lolA, Outer-membrane lipoprotein carrier protein, Helicobacter pylori

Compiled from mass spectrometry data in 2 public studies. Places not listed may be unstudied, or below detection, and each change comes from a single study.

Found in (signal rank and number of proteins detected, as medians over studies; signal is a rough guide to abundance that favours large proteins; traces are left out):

  cultured cells  rank 990 of 1900 (2 studies, 560 to 1400)

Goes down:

  trypsin shaving vs no trypsin, 30 min, unfixed cells — shaving supernatant of live Helicobacter pylori strain J99 cells — 1.5× (n=4)
  luteolin (32 ug/ml, 24 h) vs DMSO — Helicobacter pylori ATCC 43504 cultures — 1.5× (n=3)